**Proteins of reindeer antler velvet and back skin biopsies [1-383 of 766]**

Reindeer antler velvet, the furred skin covering the growing antler, heals wounds by regeneration, whereas the same injury to back skin leaves a fibrotic scar. Uninjured biopsies of both sites were digested and their peptides labelled by dimethylation for mass spectrometry, and this page pools the two sites. Because no reindeer protein database was used, peptides were matched to cattle proteins, so identifications rest on sequences shared between the two species.

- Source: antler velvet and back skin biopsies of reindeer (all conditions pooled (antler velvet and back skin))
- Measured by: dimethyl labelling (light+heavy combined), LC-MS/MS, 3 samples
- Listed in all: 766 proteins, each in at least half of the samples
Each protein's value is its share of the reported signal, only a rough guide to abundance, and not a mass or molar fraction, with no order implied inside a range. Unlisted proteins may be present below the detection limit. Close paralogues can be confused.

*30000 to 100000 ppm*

| Id | Name |
| --- | --- |
| ACTG1 | Actin, cytoplasmic 2 |
| ALB | Albumin |
| COL1A1 | Collagen alpha-1(I) chain |
| HBA | Hemoglobin subunit alpha |
| P02081 | Hemoglobin fetal subunit beta |
| VIM | Vimentin |

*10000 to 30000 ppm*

| Gene | Protein |
| --- | --- |
| ACTC1 | Actin, alpha cardiac muscle 1 |
| ALDOA | Fructose-bisphosphate aldolase |
| ANXA2 | Annexin A2 |
| APOA1 | Apolipoprotein A-I |
| COL12A1 | Collagen alpha-1(XII) chain |
| COL1A2 | Collagen alpha-2(I) chain |
| COL6A3 | Collagen alpha-3(VI) chain |
| DCN | Decorin |
| LMNA | Prelamin-A/C |
| LUM | Lumican |
| TF | Serotransferrin |

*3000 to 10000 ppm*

| Gene | Description |
| --- | --- |
| ACTN4 | Alpha-actinin-4 |
| AHNAK | AHNAK nucleoprotein |
| ANXA5 | Annexin A5 |
| ASPN | Asporin |
| COL6A1 | Collagen alpha-1(VI) chain |
| COL6A2 | Collagen alpha-2(VI) chain |
| FLNA | Filamin A |
| FN1 | Fibronectin |
| GAPDH | Glyceraldehyde-3-phosphate dehydrogenase |
| GSN | Gelsolin |
| H1-4 | H1.4 linker histone, cluster member |
| H2AJ/H2AC20 | Histone H2A.J |
| H2BC12/H2BC15 | Histone H2B type 1-K |
| H3-3A/H3-5 | Histone H3.3 |
| HSP90AA1 | Heat shock protein HSP 90-alpha |
| HSPA8 | Heat shock cognate 71 kDa protein |
| HSPB1 | Heat shock protein beta-1 |
| KRT14 | Keratin, type I cytoskeletal 14 |
| KRT31 | Keratin 34 |
| KRT5 | Keratin, type II cytoskeletal 5 |
| KRT83 | Keratin, type II cuticular Hb3 |
| MYH11 | Myosin-11 |
| MYH9 | Myosin-9 |
| OGN | Mimecan |
| P62803 | Histone H4 |
| P81947 | Tubulin alpha-1B chain |
| PRELP | Prolargin |
| SERPINA1 | Alpha-1-antiproteinase |
| SERPINH1 | Serpin H1 |
| TCHH | Trichohyalin |
| TPM2 | Tropomyosin beta chain |
| TUBB5 | Tubulin beta-5 chain |

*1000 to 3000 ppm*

| Symbol | Name |
| --- | --- |
| A2M | Alpha-2-macroglobulin |
| ACTN1 | Alpha-actinin-1 |
| ANXA1 | Annexin A1 |
| ATP5F1A | ATP synthase F(1) complex subunit alpha, mitochondrial |
| ATP5F1B | ATP synthase F(1) complex catalytic subunit beta, mitochondrial |
| BEB3 | Anion exchange protein |
| BGN | Biglycan |
| C3 | Complement C3 |
| CA3 | Carbonic anhydrase 3 |
| CALD1 | Caldesmon 1 |
| CALM | Calmodulin |
| CARMIL1 | Capping protein regulator and myosin 1 linker 1 |
| CFL1 | Cofilin-1 |
| COL14A1 | Collagen alpha-1(XIV) chain |
| COL3A1 | Collagen alpha-1(III) chain |
| CSRP1 | Cysteine and glycine-rich protein 1 |
| DES | Desmin |
| DPYSL2 | Dihydropyrimidinase-related protein 2 |
| DPYSL3 | DPYSL3 protein |
| EEF1A1/EEF1A2 | Elongation factor 1-alpha 1 |
| EEF2 | Elongation factor 2 |
| ENO1 | Alpha-enolase |
| FGB | Fibrinogen beta chain |
| FGG | Fibrinogen gamma-B chain |
| FMOD | Fibromodulin |
| G5E513 | Ig mu chain C region |
| GSTM1 | Glutathione S-transferase Mu 1 |
| HNRNPA2B1 | Heterogeneous nuclear ribonucleoproteins A2/B1 |
| HSP90B1 | Endoplasmin |
| HSPA1A/HSPA1B | Heat shock 70 kDa protein 1A |
| HSPA5 | Endoplasmic reticulum chaperone BiP |
| IDH1 | Isocitrate dehydrogenase [NADP] cytoplasmic |
| KRT17 | Keratin, type I cytoskeletal 17 |
| KRT25 | Keratin, type I cytoskeletal 25 |
| KRT71 | Keratin, type II cytoskeletal 71 |
| LGALS1 | Galectin-1 |
| MSN | Moesin |
| MYH10 | Myosin-10 |
| MYL12B/MYL9 | Myosin regulatory light chain 12B |
| MYL6 | Myosin light polypeptide 6 |
| P4HB | Protein disulfide-isomerase |
| PCOLCE | Procollagen C-endopeptidase enhancer |
| PDIA3 | Protein disulfide-isomerase A3 |
| PEBP1 | Phosphatidylethanolamine-binding protein 1 |
| PFN1 | Profilin-1 |
| PGK1 | Phosphoglycerate kinase 1 |
| PKM | Pyruvate kinase |
| PLEC | Plectin |
| POSTN | Periostin |
| PPIA | Peptidyl-prolyl cis-trans isomerase A |
| PRDX1 | Peroxiredoxin-1 |
| RCN3 | Reticulocalbin-3 |
| RRBP1 | Ribosome-binding protein 1 |
| SERPINF1 | Pigment epithelium-derived factor |
| SPTAN1 | Spectrin alpha, non-erythrocytic 1 |
| SPTBN1 | Spectrin beta chain |
| TAGLN | Transgelin |
| TAGLN2 | Transgelin-2 |
| TKT | Transketolase |
| TLN1 | Talin 1 |
| TNC | Tenascin |
| TPI1 | Triosephosphate isomerase |
| TPM4 | Tropomyosin alpha-4 chain |
| TTR | Transthyretin |
| VCL | Vinculin |
| YWHAE | 14-3-3 protein epsilon |
| YWHAZ | 14-3-3 protein zeta/delta |

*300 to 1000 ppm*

| Gene | Description |
| --- | --- |
| A1BG | Alpha-1B-glycoprotein |
| ACAA2 | 3-ketoacyl-CoA thiolase, mitochondrial |
| ACO2 | Aconitate hydratase, mitochondrial |
| AEBP1 | Adipocyte enhancer-binding protein 1 |
| AHSG | Alpha-2-HS-glycoprotein |
| ALDH2 | Aldehyde dehydrogenase, mitochondrial |
| ALDOC | Fructose-bisphosphate aldolase |
| ANXA4 | Annexin A4 |
| ANXA6 | Annexin A6 |
| AOC3 | Primary amine oxidase, lung isozyme |
| ARHGDIA | Rho GDP-dissociation inhibitor 1 |
| ATP2A2 | Calcium-transporting ATPase |
| BLVRB | Flavin reductase (NADPH) |
| CA2 | Carbonic anhydrase 2 |
| CALR | Calreticulin |
| CALU | Calumenin |
| CAP1 | Adenylyl cyclase-associated protein 1 |
| CAT | Catalase |
| CAV1 | Caveolin-1 |
| CAVIN1 | Caveolae associated protein 1 |
| CDC42 | Cell division control protein 42 homolog |
| CDH13 | Cadherin-13 |
| CFB | Complement factor B |
| CKAP4 | Cytoskeleton associated protein 4 |
| CLEC3B | Tetranectin |
| CLTC | Clathrin heavy chain 1 |
| CNN1 | Calponin-1 |
| COL18A1 | COL18A1 protein |
| COPA | Coatomer subunit alpha |
| CP | ferroxidase |
| CRABP1 | Cellular retinoic acid-binding protein 1 |
| CYB5R3 | NADH-cytochrome b5 reductase 3 |
| DPT | Dermatopontin |
| EEF1G | Elongation factor 1-gamma |
| EHD2 | EH-domain containing 2 |
| F1MER7 |  |
| FABP5 | Fatty acid-binding protein 5 |
| FBLN1 | Fibulin 1 |
| FBP1 | Fructose-1,6-bisphosphatase 1 |
| FGA | Fibrinogen alpha chain |
| FHL1 | Four and a half LIM domains 1 |
| FKBP1A | Peptidyl-prolyl cis-trans isomerase FKBP1A |
| FKBP9 | Peptidyl-prolyl cis-trans isomerase FKBP9 |
| FLNB | Filamin B |
| FLNC | Filamin C |
| FSCN1 | Fascin |
| GC | Vitamin D-binding protein |
| GDI2 | Rab GDP dissociation inhibitor beta |
| GFPT1 | Glutamine--fructose-6-phosphate aminotransferase [isomerizing] 1 |
| GNAI2 | Guanine nucleotide-binding protein G(i) subunit alpha-2 |
| GPI | Glucose-6-phosphate isomerase |
| GSTP1 | Glutathione S-transferase P |
| H1-0 | Histone H1.0 |
| HBB | Hemoglobin subunit beta |
| HDLBP | Vigilin |
| HIST2H2BE | Histone H2B |
| HNRNPA1 | Heterogeneous nuclear ribonucleoprotein A1 |
| HNRNPH1 | Heteroous nuclear ribonucleoprotein H1 |
| HNRNPK | Heterogeneous nuclear ribonucleoprotein K |
| HNRNPU | Heterogeneous nuclear ribonucleoprotein U |
| HRG | Histidine-rich glycoprotein |
| HSP90AB1 | Heat shock protein HSP 90-beta |
| HSPA9 | Stress-70 protein, mitochondrial |
| HSPB6 | Heat shock protein beta-6 |
| HSPD1 | 60 kDa heat shock protein, mitochondrial |
| IQGAP1 | Ras GTPase-activating-like protein IQGAP1 |
| ITIH1 | Inter-alpha-trypsin inhibitor heavy chain H1 |
| KCTD12 | Potassium channel tetramerization domain containing 12 |
| KRT6B | Keratin 6A |
| KRT75 | Keratin, type II cytoskeletal 75 |
| KRT79 | Keratin, type II cytoskeletal 79 |
| KRT81 | Keratin, type II cuticular Hb1 |
| KRT85 | Keratin 85 |
| LAMC1 | Laminin subunit gamma-1 |
| LASP1 | LIM and SH3 domain protein 1 |
| LDHA | L-lactate dehydrogenase A chain |
| LGALS3 | Galectin |
| LGALS7 | Galectin |
| LOC520016 | Multidrug resistance-associated protein 4-like |
| LRP1 | Prolow-density lipoprotein receptor-related protein 1 |
| MARCKS | Myristoylated alanine-rich C-kinase substrate |
| MATR3 | Matrin-3 |
| MDH2 | Malate dehydrogenase, mitochondrial |
| MPZ | Myelin protein P0 |
| NCL | Nucleolin |
| NEB | Nebulin |
| NME2 | Nucleoside diphosphate kinase B |
| NPM1 | Nucleophosmin |
| OLFML1 | Olfactomedin like 1 |
| OLFML3 | Olfactomedin-like protein 3 |
| P4HA2 | procollagen-proline 4-dioxygenase |
| PCBP1 | Poly(rC)-binding protein 1 |
| PDIA6 | Protein disulfide-isomerase A6 |
| PGAM1 | Phosphoglycerate mutase 1 |
| PGD | 6-phosphogluconate dehydrogenase, decarboxylating |
| PGM1 | Phosphoglucomutase-1 |
| PLS3 | Plastin-3 |
| PPIB | Peptidyl-prolyl cis-trans isomerase B |
| PRDX2 | Peroxiredoxin-2 |
| PRDX4 | Peroxiredoxin-4 |
| PTBP1 | Polypyrimidine tract-binding protein 1 |
| RAB1B | Ras-related protein Rab-1B |
| RAN | GTP-binding nuclear protein Ran |
| RCN1 | Reticulocalbin-1 |
| RPLP2 | Large ribosomal subunit protein P2 |
| RPN1 | Dolichyl-diphosphooligosaccharide--protein glycosyltransferase subunit 1 |
| RPS25 | Small ribosomal subunit protein eS25 |
| RPS4 | Small ribosomal subunit protein eS4 |
| RPSA | Small ribosomal subunit protein uS2 |
| RYR2 | Ryanodine receptor 2 |
| S100A11 | Protein S100 |
| S100A4 | Protein S100-A4 |
| SELENBP1 | Methanethiol oxidase |
| SEPTIN7 | Septin-7 |
| SERPINA3-1/SERPINA3-2 | Serpin A3-1 |
| SERPINC1 | Antithrombin-III |
| SFN | 14-3-3 protein sigma |
| SFPQ | Splicing factor proline and glutamine rich |
| SLC25A3 | Solute carrier family 25 member 3 |
| SLC25A6/SLC25A5/SLC25A4 | ADP/ATP translocase 3 |
| SOD1 | Superoxide dismutase [Cu-Zn] |
| SPTA1 | Spectrin alpha chain, erythrocytic 1 |
| SPTB | Spectrin beta chain |
| TALDO1 | Transaldolase |
| TPM1 | Tropomyosin alpha-1 chain |
| TPM3 | Tropomyosin alpha-3 chain |
| TUBB4B/TUBB4A | Tubulin beta-4B chain |
| UBA1 | Ubiquitin-like modifier-activating enzyme 1 |
| UBA52/RPS27A/UBB/… | Ubiquitin-ribosomal protein eL40 fusion protein |
| VCP | Transitional endoplasmic reticulum ATPase |
| YWHAB | 14-3-3 protein beta/alpha |
| YWHAG | 14-3-3 protein gamma |
| YWHAQ | 14-3-3 protein theta |

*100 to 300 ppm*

| Symbol | Name |
| --- | --- |
| A0A3Q1LWV8 | Ig-like domain-containing protein |
| A0A3Q1MM58 |  |
| ABCF1 | ATP-binding cassette sub-family F member 1 |
| ACADVL | Very long-chain specific acyl-CoA dehydrogenase, mitochondrial |
| ACTR2 | Actin-related protein 2 |
| ACTR3 | Actin-related protein 3 |
| AKR1A1 | Aldo-keto reductase family 1 member A1 |
| ALDH1A1 | Aldehyde dehydrogenase 1A1 |
| ALDH9A1 | 4-trimethylaminobutyraldehyde dehydrogenase |
| APOA4 | Apolipoprotein A-IV |
| APOH | Beta-2-glycoprotein 1 |
| ARHGDIB | Rho GDP-dissociation inhibitor 2 |
| ARPC2 | Actin-related protein 2/3 complex subunit 2 |
| CANX | Calnexin |
| CCT2 | T-complex protein 1 subunit beta |
| CCT4 | T-complex protein 1 subunit delta |
| CLIC1 | Chloride intracellular channel protein 1 |
| CNDP2 | Cytosolic non-specific dipeptidase |
| CNN3 | Calponin-3 |
| COL6A5 | Collagen alpha-5(VI) chain |
| COPB1 | Coatomer subunit beta |
| COPB2 | Coatomer subunit beta' |
| CRYAB | Alpha-crystallin B chain |
| CS | Citrate synthase, mitochondrial |
| CTSD | Cathepsin D |
| DDAH2 | Putative hydrolase DDAH2 |
| DDX17 | RNA helicase |
| DOCK11 | Dedicator of cytokinesis 11 |
| E2F8 | Transcription factor E2F8 |
| EIF4A1/EIF4A2 | Eukaryotic initiation factor 4A-I |
| EIF4G3 | Eukaryotic translation initiation factor 4 gamma 3 |
| EPB41L2 | Protein 4.1 |
| ETFA | Electron transfer flavoprotein subunit alpha, mitochondrial |
| F13A1 | Coagulation factor XIII A chain |
| F1MVK1 |  |
| FBLN2 | Fibulin-2 |
| FKBP10 | Peptidyl-prolyl cis-trans isomerase FKBP10 |
| GANAB | Neutral alpha-glucosidase AB |
| GOT2 | Aspartate aminotransferase, mitochondrial |
| H1-10 | H1.10 linker histone |
| HADHA | Trifunctional enzyme subunit alpha, mitochondrial |
| HMGB1 | High mobility group protein B1 |
| HNRNPA3 | Heterogeneous nuclear ribonucleoprotein A3 |
| HNRNPM | Heteroous nuclear ribonucleoprotein M |
| HP1BP3 | Heterochromatin protein 1-binding protein 3 |
| HPX | Hemopexin |
| HSPA2 | Heat shock-related 70 kDa protein 2 |
| IDH2 | Isocitrate dehydrogenase [NADP], mitochondrial |
| ITGB1 | Integrin beta-1 |
| ITIH2 | Inter-alpha-trypsin inhibitor heavy chain 2 |
| KRT33A | KRT33A protein |
| KTN1 | Kinectin 1 |
| LAMA4 | Laminin subunit alpha-4 |
| LAP3 | Cytosol aminopeptidase |
| LCN2 | Lipocalin 2 |
| LCP1 | Lymphocyte cytosolic protein 1 (L-plastin) |
| LDHB | L-lactate dehydrogenase B chain |
| LGR5 | Leucine-rich repeat-containing G-protein coupled receptor 5 |
| LMNB1 | Lamin-B1 |
| LMNB2 | Lamin-B2 |
| LOC506828 | Pregnancy zone protein |
| LOX | Protein-lysine 6-oxidase |
| LPP | LIM domain containing preferred translocation partner in lipoma |
| MAP4 | Microtubule-associated protein 4 |
| MDH1 | Malate dehydrogenase, cytoplasmic |
| MDN1 | Midasin |
| MNAT1 | CDK-activating kinase assembly factor MAT1 |
| MPO | Myeloperoxidase |
| MYL9 | Myosin light chain 9 |
| NRIP1 | Nuclear receptor interacting protein 1 |
| NUCB1 | Nucleobindin-1 |
| P3H3 | procollagen-proline 3-dioxygenase |
| PALLD | Palladin |
| PARK7 | Parkinson disease protein 7 homolog |
| PDIA4 | Protein disulfide-isomerase A4 |
| PDLIM5 | PDZ and LIM domain 5 |
| PFKM | ATP-dependent 6-phosphofructokinase, muscle type |
| PRDX3 | Thioredoxin-dependent peroxide reductase, mitochondrial |
| PRDX6 | Peroxiredoxin-6 |
| PYGM | Glycogen phosphorylase, muscle form |
| Q28194 | Thrombospondin-1 |
| Q9N180 | Ankyrin 1 |
| RAB11A/RAB11B | Ras-related protein Rab-11A |
| RAB2A | RAB2A, member RAS onco family |
| RAB6B | Ras-related protein Rab-6B |
| RAC1/RAC2 | Ras-related C3 botulinum toxin substrate 1 |
| RACK1 | Small ribosomal subunit protein RACK1 |
| RARS1 | Arginine--tRNA ligase, cytoplasmic |
| RBMX | RNA binding motif protein X-linked |
| RPL13 | Large ribosomal subunit protein eL13 |
| RPL15 | Large ribosomal subunit protein eL15 |
| RPL19 | Large ribosomal subunit protein eL19 |
| RPL28 | Large ribosomal subunit protein eL28 |
| RPL31 | Large ribosomal subunit protein eL31 |
| RPL4 | Large ribosomal subunit protein uL4 |
| RPL5 | Large ribosomal subunit protein uL18 |
| RPL6 | Large ribosomal subunit protein eL6 |
| RPL8 | Large ribosomal subunit protein uL2 |
| RPS13 | Small ribosomal subunit protein uS15 |
| RPS14 | Small ribosomal subunit protein uS11 |
| RPS16 | Small ribosomal subunit protein uS9 |
| RPS18 | Small ribosomal subunit protein uS13 |
| RPS19 | Small ribosomal subunit protein eS19 |
| RPS2 | Small ribosomal subunit protein uS5 |
| RPS3 | Small ribosomal subunit protein uS3 |
| RPS3A | Small ribosomal subunit protein eS1 |
| RPS5 | Small ribosomal subunit protein uS7 |
| RPS6 | Small ribosomal subunit protein eS6 |
| RPS7 | Small ribosomal subunit protein eS7 |
| RPS8 | Small ribosomal subunit protein eS8 |
| SEC23A | Protein transport protein Sec23A |
| SEC31A | Protein transport protein Sec31A |
| SEPTIN11 | Septin-11 |
| SEPTIN2 | Septin-2 |
| SEPTIN9 | Septin 9 |
| SH3BGRL3 | SH3 domain-binding glutamic acid-rich-like protein 3 |
| SND1 | Staphylococcal nuclease domain-containing protein 1 |
| SPARC | SPARC |
| SSR1 | Translocon-associated protein subunit alpha |
| STOM | STOM protein |
| TFG | Trafficking from ER to golgi regulator |
| TGFBI | Transforming growth factor-beta-induced protein ig-h3 |
| TGM2 | Protein-glutamine gamma-glutamyltransferase 2 |
| TMEM43 | TMEM43 protein |
| TUBB6 | Tubulin beta-6 chain |
| TXN | Thioredoxin |
| TXNDC5 | Thioredoxin domain-containing protein 5 |
| UBE2N | Ubiquitin-conjugating enzyme E2 N |
| VAT1 | Synaptic vesicle membrane protein VAT-1 homolog |
| VDAC1 | Non-selective voltage-gated ion channel VDAC1 |
| VDAC2 | Non-selective voltage-gated ion channel VDAC2 |
| WDR1 | WD repeat-containing protein 1 |
| YBX1 | Y-box-binding protein 1 |
| ZYX | Zyxin |

Dermal extracellular matrix is prominent in the list, with type I, VI and XII collagens alongside the small leucine-rich proteoglycans decorin, lumican, mimecan, prolargin and asporin. Hair-shaft keratins such as KRT83 and KRT31 and trichohyalin reflect hair follicles, while epidermal keratins 5 and 14 come from the basal epidermis. Haemoglobin, albumin, transferrin and apolipoprotein A-I show that these well-vascularised tissues carry a substantial blood contribution.